Title: SM 18:1;O2/22:1

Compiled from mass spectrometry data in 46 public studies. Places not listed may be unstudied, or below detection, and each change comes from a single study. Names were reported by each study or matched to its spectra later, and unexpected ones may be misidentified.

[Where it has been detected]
- blood plasma (Homo sapiens)  8 studies
- liver (Mus musculus)  8 studies
- blood serum (Mus musculus)  3 studies
- feces (Homo sapiens)  2 studies
- cerebral cortex (Mus musculus)  2 studies
- bone marrow-derived macrophages (Mus musculus)  2 studies
- brain (Mus musculus)  2 studies
- whole body (Haemonchus contortus)  1 study
- dermal fibroblasts (Homo sapiens)  1 study
- esophagus (Homo sapiens)  1 study
- blood serum (Homo sapiens)  1 study
- U2OS cells (Homo sapiens)  1 study
- MCF-7 cells (Homo sapiens)  1 study
- T-47D cells (Homo sapiens)  1 study
- A549 cells (Homo sapiens)  1 study
- T3M4 cells (Homo sapiens)  1 study
- temporal cortex (Brodmann area 38) (Homo sapiens)  1 study
- epididymal adipose tissue (Mus musculus)  1 study
- skeletal muscle (Mus musculus)  1 study
- cecum (Mus musculus)  1 study
- cecum (Mus musculus with Bacteroides thetaiotaomicron)  1 study
- liver tumor (Mus musculus)  1 study
- cortical neurons (Mus musculus)  1 study
- blood serum (Mus musculus with Toxoplasma gondii)  1 study
- spinal cord (Mus musculus)  1 study
- CD4+ T cells (Mus musculus)  1 study
- spleen (Myotis lucifugus)  1 study
- spleen (Myotis lucifugus with Pseudogymnoascus destructans)  1 study
- white adipose tissue (Myotis lucifugus)  1 study
- blood plasma (Rattus norvegicus)  1 study
- feces (microbial community with Homo sapiens)  1 study

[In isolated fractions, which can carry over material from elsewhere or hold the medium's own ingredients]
- corpus luteum, lipid droplets (Bos taurus)  1 study
- SH-SY5Y cells, endolysosomes (Homo sapiens)  1 study
- U2OS cells, mitochondria (Homo sapiens)  1 study
- U2OS cells, SMA-solubilized mitochondrial membranes (Homo sapiens)  1 study
- frontal cortex, extracellular vesicles (Homo sapiens)  1 study

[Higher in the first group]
- fasted vs fed in TgL mice after tamoxifen [serum of adult mice]: 1.8-fold (n=4)
- acetylated LDL preload vs untreated [bone marrow-derived macrophages from male C57BL/6J mice]: 1.5-fold (n=4)
- TLR2 ligand (48 h) vs untreated [bone marrow-derived macrophages from male C57BL/6J mice]: 1.5-fold (n=4)
- vancomycin vs placebo, both on high-fat diet [cecal contents of C57BL/6J mice]: quantified only in B6 HFD vancomycin (n=4)
- colorectal cancer vs healthy controls [human feces]: 10-fold (n=30)
- high-fat diet for mother and offspring vs control diet for both [liver of adult male C57BL/6 mice]: 2-fold (n=4)
- palbociclib (200 nM, 7 days) vs DMSO [human T-47D breast cancer cells]: 1.5-fold (n=4)
- giredestrant plus palbociclib (7 days) vs DMSO [human T-47D breast cancer cells]: 1.6-fold (n=4)

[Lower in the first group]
- deoxycholic acid in drinking water vs plain water, both on chow diet [serum of adult male C57BL/6 mice]: 1.6-fold (n=11)
- TLR4 ligand (48 h) vs no ligand, both preloaded with acetylated LDL [bone marrow-derived macrophages from male C57BL/6J mice]: 1.6-fold (n=4)
- TLR4 ligand plus interferon-gamma vs untreated, in IFNAR knockout cells [bone marrow-derived macrophages from C57BL/6J mice, IFNAR knockout]: 1.6-fold (n=4)
- Th17 conditions vs no added cytokines, wild type [in vitro differentiated CD4+ T cells from wild-type C57BL/6 mice]: 1.9-fold (n=3)
- age 24 months vs birth [feces of infants and young children]: 4.2-fold (n=40)
- Cre-positive (Myrf loss) vs Cre-negative, 12 weeks after tamoxifen [spinal cord of Plp1-iCKO-Myrf mice]: 3.1-fold (n=5)
- Cre-positive (Myrf loss) vs Cre-negative, 18 weeks after tamoxifen [spinal cord of Plp1-iCKO-Myrf mice]: 4.2-fold (n=8)
- Cre-positive (Myrf loss) vs Cre-negative, 24 weeks after tamoxifen [spinal cord of Plp1-iCKO-Myrf mice]: 3.3-fold (n=3)